FABP7 Fatty acid-binding protein, brain in Salmo salar [B5XFW4]

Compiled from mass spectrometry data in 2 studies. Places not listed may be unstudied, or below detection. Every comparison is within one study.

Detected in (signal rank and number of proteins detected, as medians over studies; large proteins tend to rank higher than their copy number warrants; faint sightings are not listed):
cerebellum	#18 of 9300 (1 study)
medulla oblongata	#31 of 9100 (1 study)
optic tectum	#39 of 9400 (1 study)
telencephalon	#42 of 9700 (1 study)
pituitary gland	#120 of 9400 (1 study)
skin mucus	#560 of 860 (1 study)